== Arabidopsis thaliana At4g30330 – PORCUPINE LIKE, Sm protein E2 [AT4G30330] ==

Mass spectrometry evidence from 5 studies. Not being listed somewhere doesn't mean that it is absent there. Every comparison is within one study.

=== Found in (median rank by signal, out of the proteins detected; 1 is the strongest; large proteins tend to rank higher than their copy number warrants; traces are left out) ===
- whole plant	#3900 of 6500 (3 studies, 2000 to 5400)

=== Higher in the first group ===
- 72 h white light vs 0 h (etiolated) — whole seedlings of Arabidopsis thaliana Col-0 grown 3 days in the dark — 9.2× (n=3)

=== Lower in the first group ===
- nitrogen starvation vs control with nitrogen — Arabidopsis thaliana Col-0 plants — 2.4× (n=4)
- nitrogen starvation vs control with nitrogen, in atg5 knockout — Arabidopsis thaliana plants — 3.3× (n=4)
- nitrogen starvation vs control with nitrogen, in atg7 knockout — Arabidopsis thaliana plants — 2.9× (n=4)
- nitrogen starvation vs control with nitrogen, in atg8 nine-gene mutant — Arabidopsis thaliana plants — 3.2× (n=4)

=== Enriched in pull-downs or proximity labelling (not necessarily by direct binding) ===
- ACINUS-VENUS-TurboID pull-down vs YFP-TurboID control pull-down — anti-GFP pull-downs from nucleus-enriched extracts of 10-day-old Arabidopsis thaliana seedlings — quantified only in ACINUS bait (n=3)